**SPIN1 (Spindlin 1) in Chlorocebus sabaeus**

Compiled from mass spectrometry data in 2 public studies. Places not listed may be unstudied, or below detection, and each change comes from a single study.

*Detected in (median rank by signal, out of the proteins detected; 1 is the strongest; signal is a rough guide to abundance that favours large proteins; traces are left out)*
- Vero E6 cells | rank 2000 of 6100 (1 study)
- COS-7 cells | rank 2400 of 7900 (1 study)
- Vero E6 cells (Chlorocebus sabaeus with Severe acute respiratory syndrome coronavirus 2) | rank 2100 of 6100 (1 study)